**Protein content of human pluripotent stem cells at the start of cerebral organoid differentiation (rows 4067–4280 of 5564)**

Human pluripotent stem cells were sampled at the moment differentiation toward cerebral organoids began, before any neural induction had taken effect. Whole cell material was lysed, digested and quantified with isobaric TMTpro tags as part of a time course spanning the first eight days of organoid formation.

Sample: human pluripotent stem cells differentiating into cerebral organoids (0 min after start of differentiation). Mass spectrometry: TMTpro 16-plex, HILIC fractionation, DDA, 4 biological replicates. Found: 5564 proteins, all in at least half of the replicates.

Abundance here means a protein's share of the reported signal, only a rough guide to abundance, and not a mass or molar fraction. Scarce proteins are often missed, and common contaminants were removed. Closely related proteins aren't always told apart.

gene	accession	protein_name	share (ppm)	detected_in
MED18	Q9BUE0	Mediator of RNA polymerase II transcription subunit 18	22	4/4
MEX3A	A1L020	RNA-binding protein MEX3A	22	4/4
CD47	Q08722	Leukocyte surface antigen CD47	22	4/4
PYCR3	Q53H96	Pyrroline-5-carboxylate reductase 3	22	4/4
PAX6	P26367	Paired box protein Pax-6	22	3/4
SELENOW	P63302	Selenoprotein W	22	4/4
TGS1	Q96RS0	Trimethylguanosine synthase	22	4/4
CAMK2B	Q13554	Calcium/calmodulin-dependent protein kinase type II subunit beta	22	4/4
DNAH5	Q8TE73	Dynein axonemal heavy chain 5	22	4/4
ZNF598	Q86UK7	E3 ubiquitin-protein ligase ZNF598	22	4/4
SPINT2	O43291	Kunitz-type protease inhibitor 2	22	3/4
NUDT15	Q9NV35	Nucleotide triphosphate diphosphatase NUDT15	22	4/4
URB2	Q14146	Unhealthy ribosome biogenesis protein 2 homolog	22	3/4
PPM1F	P49593	Protein phosphatase 1F	22	4/4
EIF4ENIF1	Q9NRA8	Eukaryotic translation initiation factor 4E transporter	22	4/4
MID1	O15344	E3 ubiquitin-protein ligase Midline-1	22	4/4
DCXR	Q7Z4W1	L-xylulose reductase	22	4/4
DPY19L3	Q6ZPD9	Protein C-mannosyl-transferase DPY19L3	21	4/4
AP1G2	O75843	AP-1 complex subunit gamma-like 2	21	3/4
MPZL1	O95297	Myelin protein zero-like protein 1	21	3/4
DCP1A	Q9NPI6	mRNA-decapping enzyme 1A	21	4/4
EXTL3	O43909	Exostosin-like 3	21	3/4
PPIP5K2	O43314	Inositol hexakisphosphate and diphosphoinositol-pentakisphosphate kinase 2	21	4/4
RNF213	Q63HN8	E3 ubiquitin-protein ligase RNF213	21	4/4
CNOT4	O95628	CCR4-NOT transcription complex subunit 4	21	3/4
EXD2	Q9NVH0	Exonuclease 3'-5' domain-containing protein 2	21	4/4
CHMP5	Q9NZZ3	Charged multivesicular body protein 5	21	3/4
TSPYL2	Q9H2G4	Testis-specific Y-encoded-like protein 2	21	4/4
LSR	Q86X29	Lipolysis-stimulated lipoprotein receptor	21	4/4
RAC1/RAC2	P63000	Ras-related C3 botulinum toxin substrate 1	21	2/4
PACSIN3	Q9UKS6	Protein kinase C and casein kinase substrate in neurons protein 3	21	4/4
PSMG2	Q969U7	Proteasome assembly chaperone 2	21	4/4
DDX55	Q8NHQ9	ATP-dependent RNA helicase DDX55	21	4/4
SFRP2	Q96HF1	Secreted frizzled-related protein 2	21	4/4
SNTB2	Q13425	Beta-2-syntrophin	21	4/4
GOLM2	Q6P4E1	Protein GOLM2	21	4/4
ARHGEF4	E7EV07	Rho guanine nucleotide exchange factor 4	21	2/4
CNNM4	Q6P4Q7	Metal transporter CNNM4	21	3/4
KIF14	Q15058	Kinesin-like protein KIF14	21	4/4
TOR1A	O14656	Torsin-1A	21	4/4
CDO1	Q16878	Cysteine dioxygenase type 1	21	4/4
SOX3	P41225	Transcription factor SOX-3	21	4/4
LY6H	O94772	Lymphocyte antigen 6H	21	3/4
H6PD	O95479	GDH/6PGL endoplasmic bifunctional protein	21	3/4
SLC30A1	Q9Y6M5	Proton-coupled zinc antiporter SLC30A1	21	4/4
C11orf54	Q9H0W9	Ester hydrolase C11orf54	21	4/4
RBM7	Q9Y580	RNA-binding protein 7	21	3/4
TNRC6B	Q9UPQ9	Trinucleotide repeat-containing gene 6B protein	21	3/4
PLXNB1	O43157	Plexin-B1	21	4/4
TPRKB	Q9Y3C4	EKC/KEOPS complex subunit TPRKB	21	4/4
CD74	P04233	HLA class II histocompatibility antigen gamma chain	21	4/4
CIAO2B	Q9Y3D0	Cytosolic iron-sulfur assembly component 2B	21	4/4
EPHA1	P21709	Ephrin type-A receptor 1	21	4/4
MKLN1	Q9UL63	Muskelin	21	4/4
SVIL	O95425	Supervillin	20	4/4
RAB2B	Q8WUD1	Ras-related protein Rab-2B	20	4/4
PRPF18	Q99633	Pre-mRNA-splicing factor 18	20	4/4
IFT52	Q9Y366	Intraflagellar transport protein 52 homolog	20	4/4
UBE2B	P63146	Ubiquitin-conjugating enzyme E2 B	20	4/4
POC5	Q8NA72	Centrosomal protein POC5	20	4/4
METTL2B	Q6P1Q9	tRNA N(3)-cytidine methyltransferase METTL2B	20	4/4
FGD1	P98174	FYVE, RhoGEF and PH domain-containing protein 1	20	2/4
LAMTOR3	Q9UHA4	Ragulator complex protein LAMTOR3	20	3/4
VRK3	Q8IV63	Serine/threonine-protein kinase VRK3	20	3/4
CLCN7	P51798	H(+)/Cl(-) exchange transporter 7	20	4/4
NSUN6	Q8TEA1	tRNA (cytosine(72)-C(5))-methyltransferase NSUN6	20	3/4
EP400	Q96L91	E1A-binding protein p400	20	3/4
MED14	O60244	Mediator of RNA polymerase II transcription subunit 14	20	4/4
PLCL2	Q9UPR0	Inactive phospholipase C-like protein 2	20	3/4
HAUS4	Q9H6D7	HAUS augmin-like complex subunit 4	20	4/4
EBAG9	O00559	Receptor-binding cancer antigen expressed on SiSo cells	20	3/4
SNRPC	P09234	U1 small nuclear ribonucleoprotein C	20	4/4
PTGR2	Q8N8N7	Prostaglandin reductase 2	20	4/4
COQ5	Q5HYK3	2-methoxy-6-polyprenyl-1,4-benzoquinol methylase, mitochondrial	20	4/4
SERPING1	P05155	Plasma protease C1 inhibitor	20	3/4
NCOR2	Q9Y618	Nuclear receptor corepressor 2	20	3/4
SNIP1	Q8TAD8	Smad nuclear-interacting protein 1	20	4/4
KIDINS220	Q9ULH0	Kinase D-interacting substrate of 220 kDa	20	4/4
ZFYVE21	Q9BQ24	Zinc finger FYVE domain-containing protein 21	20	4/4
RALBP1	Q15311	RalA-binding protein 1	20	4/4
EPHX2	P34913	Bifunctional epoxide hydrolase 2	20	3/4
NT5C3A	Q9H0P0	Cytosolic 5'-nucleotidase 3A	20	3/4
CNN1	P51911	Calponin-1	20	3/4
PRPS2	P11908	Ribose-phosphate pyrophosphokinase 2	20	4/4
RTTN	Q86VV8	Rotatin	20	3/4
MTARC1	Q5VT66	Mitochondrial amidoxime-reducing component 1	20	4/4
AMOTL1	Q8IY63	Angiomotin-like protein 1	20	4/4
RNASEH2C	Q8TDP1	Ribonuclease H2 subunit C	20	4/4
TAMM41	Q96BW9	Phosphatidate cytidylyltransferase, mitochondrial	20	4/4
PDIA5	Q14554	Protein disulfide-isomerase A5	20	4/4
C1orf198	Q9H425	Uncharacterized protein C1orf198	20	4/4
TDRKH	Q9Y2W6	Tudor and KH domain-containing protein	20	4/4
MGST1	P10620	Microsomal glutathione S-transferase 1	20	4/4
GGCX	P38435	Vitamin K-dependent gamma-carboxylase	20	3/4
MNAT1	P51948	CDK-activating kinase assembly factor MAT1	20	4/4
ZWINT	O95229	Outer kinetochore KNL1 complex subunit ZWINT	20	4/4
MAP3K4	Q9Y6R4	Mitogen-activated protein kinase kinase kinase 4	20	4/4
LSM7	Q9UK45	U6 snRNA-associated Sm-like protein LSm7	20	3/4
DYNC2H1	Q8NCM8	Cytoplasmic dynein 2 heavy chain 1	20	4/4
TRIP4	Q15650	Activating signal cointegrator 1	20	3/4
ACTC1/ACTG2/ACTA2/…	P68032	Actin, alpha cardiac muscle 1	20	4/4
GRK6/GRK5	P43250	G protein-coupled receptor kinase 6	20	3/4
ZC3H6	P61129	Zinc finger CCCH domain-containing protein 6	20	4/4
RAP2C	Q9Y3L5	Ras-related protein Rap-2c	20	3/4
TMEM245	Q9H330	Transmembrane protein 245	20	4/4
ZNF740	Q8NDX6	Zinc finger protein 740	20	4/4
KIAA1143	Q96AT1	Uncharacterized protein KIAA1143	20	4/4
THADA	Q6YHU6	tRNA (32-2'-O)-methyltransferase regulator THADA	20	4/4
TIAM1	Q13009	Rho guanine nucleotide exchange factor TIAM1	20	3/4
EDIL3	O43854	EGF-like repeat and discoidin I-like domain-containing protein 3	20	4/4
SFXN3	Q9BWM7	Sideroflexin-3	20	3/4
BPNT2	Q9NX62	Golgi-resident adenosine 3',5'-bisphosphate 3'-phosphatase	20	4/4
NAA38	Q9BRA0	N-alpha-acetyltransferase 38, NatC auxiliary subunit	19	4/4
ANO6	Q4KMQ2	Anoctamin-6	19	4/4
FAM83G	A6ND36	Protein FAM83G	19	4/4
PKN2	Q16513	Serine/threonine-protein kinase N2	19	3/4
ODR4	Q5SWX8	Protein odr-4 homolog	19	3/4
FAM136A	Q96C01	Protein FAM136A	19	3/4
CRIP2	P52943	Cysteine-rich protein 2	19	3/4
PPP2R5C	Q13362	Serine/threonine-protein phosphatase 2A 56 kDa regulatory subunit gamma isoform	19	4/4
PALD1	Q9ULE6	Paladin	19	4/4
ARVCF	O00192	Splicing regulator ARVCF	19	4/4
ATP6AP2	O75787	Renin receptor	19	3/4
BLOC1S1	P78537	Biogenesis of lysosome-related organelles complex 1 subunit 1	19	3/4
RANBP9	Q96S59	Ran-binding protein 9	19	4/4
TTC39C	Q8N584	Tetratricopeptide repeat protein 39C	19	4/4
HOMER3	Q9NSC5	Homer protein homolog 3	19	3/4
PLPP3	O14495	Phospholipid phosphatase 3	19	4/4
CCDC137	Q6PK04	Coiled-coil domain-containing protein 137	19	4/4
PHF2	O75151	Lysine-specific demethylase PHF2	19	4/4
LIN7A	O14910	Protein lin-7 homolog A	19	4/4
CHN1	P15882	N-chimaerin	19	4/4
ELAVL4	P26378	ELAV-like protein 4	19	4/4
SKA1	Q96BD8	SKA complex subunit 1	19	4/4
INF2	Q27J81	Inverted formin-2	19	4/4
ATRAID	Q6UW56	All-trans retinoic acid-induced differentiation factor	19	4/4
ADA	P00813	Adenosine deaminase	19	4/4
NGLY1	Q96IV0	Peptide-N(4)-(N-acetyl-beta-glucosaminyl)asparagine amidase	19	4/4
FRS2	Q8WU20	Fibroblast growth factor receptor substrate 2	19	4/4
ZIC3/ZIC4/ZIC1	O60481	Zinc finger protein ZIC 3	19	4/4
GCC1	Q96CN9	GRIP and coiled-coil domain-containing protein 1	19	3/4
TMEM63A	O94886	Mechanosensitive cation channel TMEM63A	19	4/4
RRP8	O43159	Ribosomal RNA-processing protein 8	19	4/4
RTL8C/RTL8A/RTL8B	A6ZKI3	Retrotransposon Gag-like protein 8C	19	4/4
COG6	Q9Y2V7	Conserved oligomeric Golgi complex subunit 6	19	3/4
MRPL35	Q9NZE8	Large ribosomal subunit protein bL35m	19	4/4
CUX1	P39880	Homeobox protein cut-like 1	19	4/4
DMXL1	Q9Y485	DmX-like protein 1	19	4/4
ZCCHC17	Q9NP64	Zinc finger CCHC domain-containing protein 17	19	3/4
UNC119	Q13432	Protein unc-119 homolog A	19	4/4
SPAST	Q9UBP0	Spastin	19	3/4
WDR59	Q6PJI9	GATOR2 complex protein WDR59	19	4/4
LRRC41	Q15345	Leucine-rich repeat-containing protein 41	19	4/4
STX6	O43752	Syntaxin-6	19	4/4
CTNND2	Q9UQB3	Catenin delta-2	19	4/4
ZNF106	Q9H2Y7	Zinc finger protein 106	19	4/4
CMIP	Q8IY22	C-Maf-inducing protein	19	3/4
FNBP4	Q8N3X1	Formin-binding protein 4	19	3/4
OTUD4	Q01804	OTU domain-containing protein 4	19	4/4
RDH14	Q9HBH5	Retinol dehydrogenase 14	19	4/4
FSAF1	Q8NDD1	40S small subunit processome assembly factor 1	19	3/4
WDR11	Q9BZH6	WD repeat-containing protein 11	19	3/4
CERS4	Q9HA82	Ceramide synthase 4	19	4/4
PMF1	Q6P1K2	Polyamine-modulated factor 1	19	4/4
SREK1IP1	Q8N9Q2	Protein SREK1IP1	19	3/4
INTS14	Q96SY0	Integrator complex subunit 14	19	4/4
NARS	K7ENF0		19	4/4
TERF2IP	Q9NYB0	Telomeric repeat-binding factor 2-interacting protein 1	19	4/4
N4BP1	O75113	NEDD4-binding protein 1	19	4/4
SLC12A9	Q9BXP2	Solute carrier family 12 member 9	19	4/4
MRI1	Q9BV20	Methylthioribose-1-phosphate isomerase	19	4/4
GGA3	Q9NZ52	ADP-ribosylation factor-binding protein GGA3	19	3/4
PAFAH1B2	P68402	Platelet-activating factor acetylhydrolase IB subunit alpha2	19	3/4
ERCC6L2	Q5T890	DNA excision repair protein ERCC-6-like 2	19	2/4
TMEM41B	Q5BJD5	Transmembrane protein 41B	19	4/4
ZNF217	O75362	Zinc finger protein 217	19	3/4
CD99	P14209	CD99 antigen	18	4/4
POLR2D	O15514	DNA-directed RNA polymerase II subunit RPB4	18	4/4
SLC39A7	Q92504	Zinc transporter SLC39A7	18	3/4
EIPR1	Q53HC9	EARP and GARP complex-interacting protein 1	18	4/4
MEA1	Q16626	Male-enhanced antigen 1	18	3/4
PINX1	Q96BK5	PIN2/TERF1-interacting telomerase inhibitor 1	18	4/4
CSNK1G3	Q9Y6M4	Casein kinase I isoform gamma-3	18	3/4
FGF2	P09038	Fibroblast growth factor 2	18	4/4
HJURP	Q8NCD3	Holliday junction recognition protein	18	4/4
ZNF460	Q14592	Zinc finger protein 460	18	3/4
ZNHIT6	Q9NWK9	Box C/D snoRNA protein 1	18	4/4
GABPB1	Q06547	GA-binding protein subunit beta-1	18	4/4
PSEN1	P49768	Presenilin-1	18	4/4
HS6ST2	Q96MM7	Heparan-sulfate 6-O-sulfotransferase 2	18	3/4
NRBF2	Q96F24	Nuclear receptor-binding factor 2	18	3/4
TBC1D4	O60343	TBC1 domain family member 4	18	4/4
ZNF219	Q9P2Y4	Zinc finger protein 219	18	4/4
RERE	Q9P2R6	Arginine-glutamic acid dipeptide repeats protein	18	4/4
ATP6V1G1	O75348	V-type proton ATPase subunit G 1	18	4/4
LRSAM1	A0A6Q8PHH6	E3 ubiquitin-protein ligase LRSAM1	18	2/4
AGPAT5	Q9NUQ2	1-acyl-sn-glycerol-3-phosphate acyltransferase epsilon	18	3/4
STAT6	P42226	Signal transducer and activator of transcription 6	18	3/4
WDR54	Q9H977	WD repeat-containing protein 54	18	4/4
CNTRL	Q7Z7A1	Centriolin	18	4/4
CADM1	Q9BY67	Cell adhesion molecule 1	18	4/4
DMD	P11532	Dystrophin	18	4/4
RPAP1	Q9BWH6	RNA polymerase II-associated protein 1	18	4/4
DAB2IP	Q5VWQ8	Disabled homolog 2-interacting protein	18	3/4
PRKAB1	Q9Y478	5'-AMP-activated protein kinase subunit beta-1	18	4/4
ZNF24	P17028	Zinc finger protein 24	18	4/4
GLRX	P35754	Glutaredoxin-1	18	4/4
HPCAL1/HPCA	P37235	Hippocalcin-like protein 1	18	4/4
H1-6	P22492	Histone H1t	18	4/4
PDRG1	Q9NUG6	p53 and DNA damage-regulated protein 1	18	3/4
TIMM17B	O60830	Mitochondrial import inner membrane translocase subunit Tim17-B	18	4/4
STX17	P56962	Syntaxin-17	18	4/4
MTG1	Q9BT17	Mitochondrial ribosome-associated GTPase 1	18	3/4
TEAD2	Q15562	Transcriptional enhancer factor TEF-4	18	4/4